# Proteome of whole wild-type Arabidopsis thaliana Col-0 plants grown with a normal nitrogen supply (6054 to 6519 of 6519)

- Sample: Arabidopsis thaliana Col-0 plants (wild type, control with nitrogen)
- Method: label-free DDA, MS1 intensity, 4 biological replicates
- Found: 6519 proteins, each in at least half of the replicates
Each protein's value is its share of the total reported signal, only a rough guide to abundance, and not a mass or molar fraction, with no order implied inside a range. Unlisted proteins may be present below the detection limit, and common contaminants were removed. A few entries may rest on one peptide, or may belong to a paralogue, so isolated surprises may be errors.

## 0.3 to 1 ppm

| gene | description |
| --- | --- |
| AMC9 | Metacaspase-9 |
| APT5 | Adenine phosphoribosyltransferase 5 |
| ARPC5A | Actin-related protein 2/3 complex subunit 5A |
| At1g04830 | Ypt/Rab-GAP domain of gyp1p superfamily protein |
| At1g24300 | GYF domain-containing protein |
| At1g25520 | GDT1-like protein 4 |
| At1g29700 | (thale cress) hypothetical protein |
| At1g36050 | Uncharacterized protein At1g36050 |
| At1g77530 | O-methyltransferase family protein |
| At1g78010 | TrmE-type G domain-containing protein |
| At2g19390 | SAGA complex subunit 2A |
| At2g27360 | GDSL esterase/lipase At2g27360 |
| At2g29260 | Tropinone reductase homolog At2g29260, chloroplastic |
| At2g32450 | Uncharacterized TPR repeat-containing protein At2g32450 |
| At2g46260 | BTB/POZ domain-containing protein At2g46260 |
| At3g07250 | nuclear transport factor 2 (NTF2) family protein / RNA recognition motif (RRM)-containing protein |
| At3g19440 | RNA pseudouridine synthase 4, mitochondrial |
| AT3G24560.2 | RASPBERRY 3 |
| At3g55140 | Pectate lyase |
| At3g62140 | FAM192A/Fyv6 N-terminal domain-containing protein |
| At4g18460 | D-aminoacyl-tRNA deacylase |
| At4g19720 | Glycosyl hydrolase family protein with chitinase insertion domain |
| At4g20330 | Transcription initiation factor IIE subunit beta |
| AT4G20760.2 |  |
| At4g27900 | CCT motif family protein |
| At4g32130 | ER membrane protein complex subunit 7 homolog |
| At4g35140 | Transducin/WD40 repeat-like superfamily protein |
| At4g36210 | Transmembrane/coiled-coil protein (DUF726) |
| At5g01390 | J domain-containing protein |
| At5g15690 | Zinc ion binding protein |
| At5g28350 | Quinoprotein amine dehydrogenase, beta chain-like RIC1-like guanyl-nucleotide exchange factor |
| AT5G35690.1 | Wss1/SPRTN type repair protease B |
| At5g39120 | Germin-like protein subfamily 1 member 15 |
| ATE1 | Arginyl-tRNA--protein transferase 1 |
| atpH | ATP synthase subunit c, chloroplastic |
| B'BETA | Serine/threonine protein phosphatase 2A 57 kDa regulatory subunit B' beta isoform |
| BASS4 | Probable sodium/metabolite cotransporter BASS4, chloroplastic |
| CML26 | Probable calcium-binding protein CML26 |
| CML35 | Probable calcium-binding protein CML35 |
| COQ3 | Ubiquinone biosynthesis O-methyltransferase, mitochondrial |
| CRSP | CO(2)-response secreted protease |
| CSU2 | Protein COP1 SUPPRESSOR 2 |
| CUV | Pre-mRNA-splicing factor ATP-dependent RNA helicase DEAH7 |
| EMB2453 | Pentatricopeptide repeat-containing protein At4g39620, chloroplastic |
| ERF113 | Ethylene-responsive transcription factor ERF113 |
| FAX6 | Protein FATTY ACID EXPORT 6 |
| FCLY | Farnesylcysteine lyase |
| FEY | Dehydrogenase/reductase SDR family member FEY |
| GCL1 | LanC-like protein GCL1 |
| JAC1 | J domain-containing protein required for chloroplast accumulation response 1 |
| JAL44 | Jacalin-related lectin 44 |
| LTPG28 | Non-specific lipid transfer protein GPI-anchored 28 |
| MCM3 | DNA replication licensing factor MCM3 |
| MED27 | Mediator of RNA polymerase II transcription subunit 27 |
| MOS1 | Protein MODIFIER OF SNC1 1 |
| NUP133 | Nuclear pore complex protein NUP133 |
| OSCA1.2 | Hyperosmolality-gated Ca2+ permeable channel 1.2 |
| PATL5 | Patellin-5 |
| PIN3 | Auxin efflux carrier component 3 |
| RST1 | Protein RST1 |
| SEOB | Protein SIEVE ELEMENT OCCLUSION B |
| SNL1 | Paired amphipathic helix protein Sin3-like 1 |
| TOM2A | Tobamovirus multiplication protein 2A |
| UXT3 | UDP-xylose transporter 3 |
| VP22-1 | Vacuolar protein sorting-associated protein 22 homolog 1 |
| XRN2 | 5'-3' exoribonuclease 2 |

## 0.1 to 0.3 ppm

| gene | protein |
| --- | --- |
| AAA1 | Katanin p60 ATPase-containing subunit A1 |
| ABCB2 | ABC transporter B family member 2 |
| ABCB6 | ABC transporter B family member 6 |
| AERO2 | Endoplasmic reticulum oxidoreductin-2 |
| AGM2 | Arabinogalactan O-methyltransferase 2 |
| AHL24 | AT-hook motif nuclear-localized protein 24 |
| AKRP | Ankyrin repeat domain-containing protein, chloroplastic |
| APT2 | Adenine phosphoribosyltransferase 2 |
| APUM2 | Pumilio homolog 2 |
| APY1 | Apyrase 1 |
| ARC6 | Protein ACCUMULATION AND REPLICATION OF CHLOROPLASTS 6, chloroplastic |
| ARI5 | Probable E3 ubiquitin-protein ligase ARI5 |
| ARL8D | ADP-ribosylation factor-like protein 8d |
| ARP9 | Actin-related protein 9 |
| ASMT | Acetylserotonin O-methyltransferase |
| At1g01440 | (thale cress) hypothetical protein |
| At1g04290 | (thale cress) hypothetical protein |
| At1g05150 | Uncharacterized TPR repeat-containing protein At1g05150 |
| At1g07020 | Uncharacterized protein At1g07020 |
| AT1G07705.2 | Negative on TATA less2a |
| At1g07970 | Cytochrome B561, amino-terminal protein |
| At1g10140 | At1g10140 |
| AT1G14130.1 | DIOXYGENASE FOR AUXIN OXIDATION 1 |
| At1g14950 | (thale cress) hypothetical protein |
| At1g15280 | Uncharacterized protein At1g15280 |
| At1g16000 | outer envelope protein 9.1 |
| At1g16445 | tRNA (mnm(5)s(2)U34)-methyltransferase, chloroplastic |
| At1g17330 | cyclic nucleotidedependent phosphodiesterase 1 |
| At1g19110 | Inter-alpha-trypsin inhibitor heavy chain-like protein |
| At1g19600 | At1g19600 |
| At1g23970 | UPF0725 protein At1g23970 |
| At1g26690 | Transmembrane emp24 domain-containing protein p24delta9 |
| At1g27435 | Uncharacterized protein |
| At1g49390 | (thale cress) hypothetical protein |
| At1g53345 | DHHA1 domain protein |
| At1g54530 | EF-hand domain-containing protein |
| At1g55830 | (thale cress) hypothetical protein |
| At1g58060 | DExH-box ATP-dependent RNA helicase DExH7, chloroplastic |
| At1g59790 | Putative cullin-like protein 2 |
| At1g64500 | F1N19.7 |
| At1g67590 | Remorin C-terminal domain-containing protein |
| At1g70100 | Neurofilament heavy protein |
| AT1G70880.1 |  |
| At1g73170 | P-loop containing nucleoside triphosphate hydrolases superfamily protein |
| At1g73460 | plant-specific dual-specificity tyrosine phosphorylation-regulated kinase 2A |
| At1g75560 | CCHC-type domain-containing protein |
| At1g77480 | Aspartic proteinase Asp1 |
| At1g78490 | cytochrome P450, family 708, subfamily A, polypeptide 3 |
| At2g12550 | homolog of human NUB1 |
| At2g15270 | PRKR-interacting protein 1 |
| At2g17320 | AT2G17320 protein |
| At2g19385 | At2g19385 |
| At2g20050/At2g20040 | Protein phosphatase 2C and cyclic nucleotide-binding/kinase domain-containing protein |
| At2g25760 | MUT9P-LIKE-KINASE 3, Arabidopsis EL1-like 1, Photoregulatory Protein Kinase 4 |
| At2g34750 | RNA polymerase I specific transcription initiation factor RRN3 protein |
| At2g35900 | Mal d 1-associated protein |
| At2g37050 | Salt Induced Malectin-like domain-containing Protein1 |
| At2g39360 | Probable receptor-like protein kinase At2g39360 |
| At2g41520 | tetratricopeptide repeat 15, DNA J protein C62 |
| At2g46900 | AT2G46900 protein |
| AT2S3 | 2S seed storage protein 3 |
| At3g01400 | (thale cress) hypothetical protein |
| At3g03040 | F-box protein At3g03040 |
| At3g03940 | Photoregulatory Protein Kinase 3, MUT9P-LIKE-KINASE 2, Arabidopsis EL1-like 3 |
| At3g12650 | Transmembrane protein |
| At3g13830 | Putative F-box protein At3g13830 |
| At3g19430 | Late embryogenesis abundant protein-related / LEA protein-like protein |
| At3g19650 | At3g19650 |
| At3g23310 | nuclear Dbf2-related 3 |
| AT3G24506.1 | CONSERVED ONLY IN THE GREEN LINEAGE20B |
| AT3G43470.1 |  |
| At3g46920 | Protein kinase superfamily protein with octicosapeptide/Phox/Bem1p domain |
| AT3G48050.1 | 'shuttle' in chinese |
| At3g49725 | GTP-binding protein At3g49725, chloroplastic |
| At3g57780 | Nucleolar-like protein |
| AT4G00800.1 | vacuolar protein sorting 8 |
| At4g01860 | At4g01860 |
| At4g08640 | ATP binding protein |
| At4g12070 | Uncharacterized protein At4g12070/F16J13_140 |
| At4g12900 | Gamma interferon responsive lysosomal thiol (GILT) reductase family protein |
| At4g13550 | HEAT INDUCIBLE LIPASE1 |
| At4g17650 | (thale cress) hypothetical protein |
| At4g25140 | Oleosin 18.5 kDa |
| At4g25300 | SRG1-like protein |
| At4g26620 | Sucrase-like protein |
| At4g30490 | AFG1-like ATPase family protein |
| At4g32610 | Copper ion binding protein |
| At4g33625 | At4g33625 |
| AT4G36090.3 |  |
| At5g01300 | PEBP (Phosphatidylethanolamine-binding protein) family protein |
| At5g01470 | S-adenosyl-L-methionine-dependent methyltransferases superfamily protein |
| At5g02890 | HXXXD-type acyl-transferase family protein |
| At5g03440 | (thale cress) hypothetical protein |
| At5g05360 | At5g05360 |
| At5g06660 | Calcium load-activated calcium channel |
| At5g06830 | CDK5RAP3 protein homolog |
| At5g07890 | AT5G07890 protein |
| At5g10740 | Probable protein phosphatase 2C 69 |
| At5g15640 | Mitochondrial substrate carrier family protein |
| At5g15760 | Small ribosomal subunit protein cS23y |
| At5g18470 | Bulb-type lectin domain-containing protein |
| At5g22100 | Probable RNA 3'-terminal phosphate cyclase-like protein |
| At5g35735 | Cytochrome b561 and DOMON domain-containing protein At5g35735 |
| At5g37030 | P-loop containing nucleoside triphosphate hydrolases superfamily protein |
| AT5G37360.1 |  |
| AT5G38380.1 |  |
| At5g38520 | CHLOROPHYLL DEPHYTYLASE1 |
| AT5G42830.1 |  |
| At5g43450 | 1-aminocyclopropane-1-carboxylate oxidase homolog 10 |
| At5g44600 | S-adenosyl-L-methionine-dependent methyltransferases superfamily protein |
| At5g45210 | Disease resistance protein (TIR-NBS-LRR class) family |
| AT5G46260.1 |  |
| At5g50840 | Alpha-taxilin-like protein |
| At5g51510 | (thale cress) hypothetical protein |
| At5g53180 | Polypyrimidine tract-binding protein homolog 2 |
| AT5G53820.1 |  |
| At5g53860 | ANGULATA 7, EMBRYO DEFECTIVE 2737, EMBRYO DEFECTIVE 64 |
| At5g56450 | Probable ADP,ATP carrier protein At5g56450 |
| AT5G58740.1 | Nuclear Migration 1 |
| At5g59210 | Myosin heavy chain-like protein |
| At5g59410 | At5g59410 |
| At5g61450 | P-loop containing nucleoside triphosphate hydrolases superfamily protein |
| At5g61530 | Uncharacterized Rho GTPase-activating protein At5g61530 |
| At5g63260 | Zinc finger CCCH domain-containing protein 67 |
| At5g66950 | Uncharacterized protein At5g66950 |
| AUG2 | AUGMIN subunit 2 |
| AUG7 | AUGMIN subunit 7 |
| BEL1 | Homeobox protein BEL1 homolog |
| BI-1 | Bax inhibitor 1 |
| BZIP18 | bZIP transcription factor 18 |
| CBSDUF1 | DUF21 domain-containing protein At4g14240 |
| CDS2 | Phosphatidate cytidylyltransferase 2 |
| CEP3 | KDEL-tailed cysteine endopeptidase CEP3 |
| COR413PM1 | Cold-regulated 413 plasma membrane protein 1 |
| CPK13 | Calcium-dependent protein kinase 13 |
| CPL1 | RNA polymerase II C-terminal domain phosphatase-like 1 |
| CRK10 | Cysteine-rich receptor-like protein kinase 10 |
| CYP705A22 | Cytochrome P450 705A22 |
| CYP81F4 | Cytochrome P450 81F4 |
| DAR1 | Protein DA1-related 1 |
| DCL4 | Dicer-like protein 4 |
| DDR4 | DDT domain-containing protein DDR4 |
| DGS1 | Protein DGS1, mitochondrial |
| DTX45 | Protein DETOXIFICATION 45, chloroplastic |
| DWA2 | WD repeat-containing protein DWA2 |
| ECT4 | YTH domain-containing protein ECT4 |
| EIN2 | Ethylene-insensitive protein 2 |
| ENODL9 | Early nodulin-like protein 9 |
| ERD2B | ER lumen protein-retaining receptor B |
| FBL19 | Putative F-box/LRR-repeat protein 19 |
| FC2 | Ferrochelatase-2, chloroplastic |
| FKBP42 | Peptidyl-prolyl cis-trans isomerase FKBP42 |
| FPG1 | Formamidopyrimidine-DNA glycosylase |
| FRS3 | Protein FAR1-RELATED SEQUENCE 3 |
| FY | Flowering time control protein FY |
| GAD4 | Glutamate decarboxylase 4 |
| GLN1-4 | Glutamine synthetase cytosolic isozyme 1-4 |
| GLP9 | Germin-like protein subfamily 1 member 8 |
| HIPL2 | HIPL2 protein |
| HRD1B | ERAD-associated E3 ubiquitin-protein ligase HRD1B |
| HSP17.4A | 17.4 kDa class I heat shock protein |
| KAKU4 | Protein KAKU4 |
| KIN7K | Kinesin-like protein KIN-7K, chloroplastic |
| KLCR2 | Protein KINESIN LIGHT CHAIN-RELATED 2 |
| LCAT4 | Lecithin-cholesterol acyltransferase-like 4 |
| LLG1 | GPI-anchored protein LLG1 |
| LOG2 | Probable E3 ubiquitin-protein ligase LOG2 |
| LOH3 | Ceramide synthase 1 LOH3 |
| LTP10 | Non-specific lipid-transfer protein 10 |
| LTPG13 | Non-specific lipid transfer protein GPI-anchored 13 |
| LTPG16 | Non-specific lipid transfer protein GPI-anchored 16 |
| LTPG2 | Non-specific lipid transfer protein GPI-anchored 2 |
| MAA3 | Probable helicase MAGATAMA 3 |
| MAP70.4 | Microtubule-associated protein 70-4 |
| MBF1B | Multiprotein-bridging factor 1b |
| MBR1 | E3 ubiquitin-protein ligase MBR1 |
| MCU6 | Chloroplastic calcium uniporter protein |
| MEB1 | Membrane protein of ER body 1 |
| MED22B | Mediator of RNA polymerase II transcription subunit 22b |
| MES17 | Methylesterase 17 |
| MES7 | Methylesterase 7 |
| NERD | Zinc finger CCCH domain-containing protein 19 |
| NFYA10 | Nuclear transcription factor Y subunit A-10 |
| NOA1 | NO-associated protein 1, chloroplastic/mitochondrial |
| NRPC2 | DNA-directed RNA polymerase III subunit 2 |
| NUDT27 | Nudix hydrolase 27, chloroplastic |
| NUP107 | Nuclear pore complex protein NUP107 |
| NUP43 | Nuclear pore complex protein NUP43 |
| NUP50B | Nuclear pore complex protein NUP50B |
| OCP3 | Protein OVEREXPRESSOR OF CATIONIC PEROXIDASE 3 |
| OL2 | Oleosin 20.3 kDa |
| OSB2 | Protein OSB2, chloroplastic |
| OSCA1 | Hyperosmolality-gated Ca2+ permeable channel 1.1 |
| P4H1 | Prolyl 4-hydroxylase 1 |
| PAE9 | Pectin acetylesterase 9 |
| PANK1 | Pantothenate kinase 1 |
| PAP15 | Purple acid phosphatase 15 |
| PAT1H1 | Protein PAT1 homolog 1 |
| PBL36 | Serine/threonine-protein kinase PBL36 |
| PCMP-E95 | Pentatricopeptide repeat-containing protein At3g22150, chloroplastic |
| PER53 | Peroxidase 53 |
| PEX6 | Peroxisomal ATPase PEX6 |
| PIRL3 | Plant intracellular Ras-group-related LRR protein 3 |
| PLA1 | Phospholipase A I |
| PLM | Protein PHLOEM UNLOADING MODULATOR |
| POT13 | Potassium transporter 13 |
| PP2A8 | Protein PHLOEM PROTEIN 2-LIKE A8 |
| PPA4 | Soluble inorganic pyrophosphatase 4 |
| PUB48 | U-box domain-containing protein 48 |
| PUMP3 | Mitochondrial uncoupling protein 3 |
| PUX9 | Plant UBX domain-containing protein 9 |
| PXN | Peroxisomal nicotinamide adenine dinucleotide carrier |
| QUA2 | Probable pectin methyltransferase QUA2 |
| RABA2B | Ras-related protein RABA2b |
| RAPTOR1 | Regulatory-associated protein of TOR 1 |
| RH10 | DEAD-box ATP-dependent RNA helicase 10 |
| RH35 | DEAD-box ATP-dependent RNA helicase 35 |
| RMR4 | Receptor homology region, transmembrane domain- and RING domain-containing protein 4 |
| RPL36AA | Large ribosomal subunit protein eL42z/eL42y |
| RZ1B | Glycine-rich RNA-binding protein RZ1B |
| SAG13 | Senescence-associated protein 13 |
| SCC2 | Sister chromatid cohesion protein SCC2 |
| SCPL3 | Serine carboxypeptidase-like 3 |
| SIP2-1 | Probable aquaporin SIP2-1 |
| SMC3 | Structural maintenance of chromosomes protein 3 |
| SR45 | Serine/arginine-rich splicing factor SR45 |
| SYP43 | Syntaxin-43 |
| TAF15B | Transcription initiation factor TFIID subunit 15b |
| TAF5 | Transcription initiation factor TFIID subunit 5 |
| TAF6 | Transcription initiation factor TFIID subunit 6 |
| THAS1 | Thalianol synthase 1 |
| THG1 | tRNA(His) guanylyltransferase 1 |
| THIM | Hydroxyethylthiazole kinase |
| THO5B | THO complex subunit 5B |
| TIC | Protein TIME FOR COFFEE |
| TOL4 | TOM1-like protein 4 |
| TOR | Serine/threonine-protein kinase TOR |
| UGT84A4 | UDP-glycosyltransferase 84A4 |
| UPF3 | Regulator of nonsense transcripts UPF3 |
| UTR3 | UDP-galactose/UDP-glucose transporter 3 |
| WIT1 | WPP domain-interacting tail-anchored protein 1 |
| XXT2 | Xyloglucan 6-xylosyltransferase 2 |

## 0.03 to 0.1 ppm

| gene name | protein |
| --- | --- |
| ADT6 | Arogenate dehydratase/prephenate dehydratase 6, chloroplastic |
| AEL1 | Protein AE7-like 1 |
| AHL23 | AT-hook motif nuclear-localized protein 23 |
| AMT1-1 | Ammonium transporter 1 member 1 |
| APX6 | Putative L-ascorbate peroxidase 6 |
| APY2 | Apyrase 2 |
| ARP | DNA-(apurinic or apyrimidinic site) endonuclease, chloroplastic |
| ARS1 | Protein ABA AND ROS SENSITIVE 1 |
| At1g10910 | Pentatricopeptide repeat-containing protein At1g10910, chloroplastic |
| At1g12760 | E3 ubiquitin-protein ligase At1g12760 |
| At1g21900 | Transmembrane emp24 domain-containing protein p24delta5 |
| At1g43900 | Probable protein phosphatase 2C 11 |
| At1g45150 | Alpha-1,6-mannosyl-glycoprotein 2-beta-N-acetylglucosaminyltransferase |
| At1g58110 | Basic-leucine zipper (BZIP) transcription factor family protein |
| At1g63010 | SPX domain-containing membrane protein At1g63010 |
| At1g72090 | Threonylcarbamoyladenosine tRNA methylthiotransferase |
| At1g72410 | COP1-interacting protein-related |
| At1g75190 | Uncharacterized protein |
| At1g79270 | evolutionarily conserved C-terminal region 8 |
| At2g03230 | GCK domain-containing protein |
| At2g22795 | Uncharacterized protein |
| At2g23940 | Transmembrane protein |
| At2g25620 | Probable protein phosphatase 2C 22 |
| At2g41150 | Plant/protein |
| At2g45250 | Uncharacterized protein At2g45250 |
| At3g03500 | (thale cress) hypothetical protein |
| At3g05730 | Defensin-like protein 205 |
| At3g11620 | Alpha/beta-Hydrolases superfamily protein |
| At3g13940 | DNA binding / DNA-directed RNA polymerase |
| At3g17160 | At3g17160 |
| AT3G19780.1 |  |
| At3g47420 | Putative glycerol-3-phosphate transporter 1 |
| At3g50860 | AP-3 complex subunit sigma |
| At3g51580 | (thale cress) hypothetical protein |
| At3g55600 | At3g55600 |
| At3g61690 | Uncharacterized protein |
| At4g10620 | Uncharacterized protein |
| At4g22290 | (thale cress) hypothetical protein |
| At4g31540 | exocyst subunit exo70 family protein G1 |
| At4g36080 | ATM-like protein |
| At5g13890 | (thale cress) hypothetical protein |
| At5g19130 | GPI transamidase component family protein / Gaa1-like family protein |
| At5g26760 | Putative RNA polymerase II subunit B1 CTD phosphatase RPAP2 homolog |
| At5g28830 | Calcium-binding EF hand family protein |
| At5g38930 | Germin-like protein subfamily 1 member 10 |
| AT5G51410.5 | LETHAL UNLESS CBC 7 RL |
| At5g53930 | Uncharacterized protein |
| At5g58370 | EngB-type G domain-containing protein |
| At5g59530 | 1-aminocyclopropane-1-carboxylate oxidase homolog 11 |
| At5g59540 | 1-aminocyclopropane-1-carboxylate oxidase homolog 12 |
| At5g60170 | RNA binding (RRM/RBD/RNP motifs) family protein |
| At5g63280 | (thale cress) hypothetical protein |
| ATG4B | Cysteine protease ATG4b |
| BAT1 | Brassinosteroid-related acyltransferase 1 |
| BHLH81 | Transcription factor bHLH81 |
| BIG4 | Brefeldin A-inhibited guanine nucleotide-exchange protein 4 |
| BRIZ1 | BRAP2 RING ZnF UBP domain-containing protein 1 |
| C50 | Chaperone protein dnaJ 50 |
| CAMTA2 | Calmodulin-binding transcription activator 2 |
| CKL7 | Casein kinase 1-like protein 7 |
| CSLB4 | Cellulose synthase-like protein B4 |
| CSLD3 | Cellulose synthase-like protein D3 |
| CXE1 | Probable carboxylesterase 1 |
| CYP71A20 | Cytochrome P450 71A20 |
| CYP71B28 | Cytochrome P450 71B28 |
| DCP2 | mRNA-decapping enzyme subunit 2 |
| EGY1 | Probable zinc metalloprotease EGY1, chloroplastic |
| EHD1 | EH domain-containing protein 1 |
| FLA10 | Fasciclin-like arabinogalactan protein 10 |
| GI | Protein GIGANTEA |
| GYRBC | DNA gyrase subunit B, chloroplastic |
| HMA1 | Probable cadmium/zinc-transporting ATPase HMA1, chloroplastic |
| HSR4 | Protein HYPER-SENSITIVITY-RELATED 4 |
| IAR1 | IAA-alanine resistance protein 1 |
| ICL | Isocitrate lyase |
| JAL5 | Jacalin-related lectin 5 |
| JAL9 | Jacalin-related lectin 9 |
| JMJ31 | Lysine-specific demethylase JMJ31 |
| LAX2 | Auxin transporter-like protein 2 |
| LWD1 | WD repeat-containing protein LWD1 |
| MAMYB | Transcription factor MAMYB |
| MAP2A | Methionine aminopeptidase 2A |
| MCM4 | DNA replication licensing factor MCM4 |
| MED12 | Mediator of RNA polymerase II transcription subunit 12 |
| MLO8 | MLO-like protein 8 |
| MLS | Malate synthase |
| MSL9 | Mechanosensitive ion channel protein 9 |
| ndhS | NAD(P)H-quinone oxidoreductase subunit S, chloroplastic |
| NDT2 | Nicotinamide adenine dinucleotide transporter 2, mitochondrial |
| NFYB2 | Nuclear transcription factor Y subunit B-2 |
| NPSN11 | Novel plant SNARE 11 |
| NRPB9B | DNA-directed RNA polymerases II, IV and V subunit 9B |
| NSH3 | Nucleoside hydrolase 3 |
| NTL9 | Protein NTM1-like 9 |
| PAP85 | Vicilin-like seed storage protein At3g22640 |
| PARG2 | Probable poly(ADP-ribose) glycohydrolase 2 |
| PCMP-A2 | Pentatricopeptide repeat-containing protein At4g18520, chloroplastic |
| PERK8 | Proline-rich receptor-like protein kinase PERK8 |
| PIRL1 | Plant intracellular Ras-group-related LRR protein 1 |
| PNC2 | Peroxisomal adenine nucleotide carrier 2 |
| PSI3 | Protein PSK SIMULATOR 3 |
| PVA41 | Vesicle-associated protein 4-1 |
| PXG3 | Probable peroxygenase 3 |
| QQT1 | GPN-loop GTPase QQT1 |
| RBOHG | Putative respiratory burst oxidase homolog protein G |
| RCF3 | RNA-binding KH domain-containing protein RCF3 |
| RDM16 | Protein RDM16 |
| RPS29A | Small ribosomal subunit protein uS14z/uS14y/uS14x |
| SCPL51 | Serine carboxypeptidase-like 51 |
| SMG7 | Nonsense-mediated mRNA decay factor SMG7 |
| SPS4 | Sucrose-phosphate synthase 4 |
| STP4 | Sugar transport protein 4 |
| SWI3D | SWI/SNF complex subunit SWI3D |
| TADA | tRNA(adenine(34)) deaminase, chloroplastic |
| TCP8 | Transcription factor TCP8 |
| TOPP9 | Serine/threonine-protein phosphatase PP1 isozyme 9 |
| VHA-c2 | V-type proton ATPase subunit c2 |
| VLN1 | Villin-1 |
| WRKY1 | WRKY transcription factor 1 |
| XRCC1 | DNA-repair protein XRCC1 |

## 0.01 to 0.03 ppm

| gene | name |
| --- | --- |
| ADT3 | Arogenate dehydratase 3, chloroplastic |
| AHL29 | AT-hook motif nuclear-localized protein 29 |
| At1g01770 | Propionyl-CoA carboxylase |
| At1g29370 | GBF-interacting protein 1 N-terminal domain-containing protein |
| At1g48430 | AT1G48430 protein |
| At1g50620 | PHD-type domain-containing protein |
| At2g25240 | Serpin-Z10 |
| At2g40070 | Basic Proline-rich Protein 1 |
| At2g42310 | Uncharacterized protein |
| At3g14220 | GDSL esterase/lipase At3g14220 |
| At3g23540 | Serine aminopeptidase S33 domain-containing protein |
| At4g01000 | At4g01000 |
| At4g09580 | Uncharacterized membrane protein At4g09580 |
| At5g41761 | DUF7722 domain-containing protein |
| At5g52882 | AT5G52882 protein |
| ATL6 | E3 ubiquitin-protein ligase ATL6 |
| B3GALT12 | Probable beta-1,3-galactosyltransferase 12 |
| BGAL17 | Beta-galactosidase 17 |
| CASP3 | Casparian strip membrane protein 3 |
| CSLE1 | Cellulose synthase-like protein E1 |
| DRB2 | Double-stranded RNA-binding protein 2 |
| FRS12 | Protein FAR1-RELATED SEQUENCE 12 |
| GLC | Acyltransferase GLAUCE |
| IF3-1 | Translation initiation factor IF3-1, mitochondrial |
| IQD14 | Protein IQ-DOMAIN 14 |
| LUL2 | Probable E3 ubiquitin-protein ligase LUL2 |
| MT3 | Metallothionein-like protein 3 |
| OFUT15 | O-fucosyltransferase 15 |
| PAPS4 | Nuclear poly(A) polymerase 4 |
| PSI1 | Protein PSK SIMULATOR 1 |
| TAF15 | Transcription initiation factor TFIID subunit 15 |

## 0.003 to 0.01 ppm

| gene name | protein |
| --- | --- |
| At1g05070 | At1g05070/T7A14_6 |
| At1g63110 | AT1G63110 protein |
| AT2S1 | 2S seed storage protein 1 |
| SCPL33 | Serine carboxypeptidase-like 33 |
| WAKL18 | Wall-associated receptor kinase-like 18 |

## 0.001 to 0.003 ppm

| gene | protein name |
| --- | --- |
| AT2S4 | 2S seed storage protein 4 |

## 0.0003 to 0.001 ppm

| gene | protein |
| --- | --- |
| At3g44630 | Putative disease resistance protein homolog |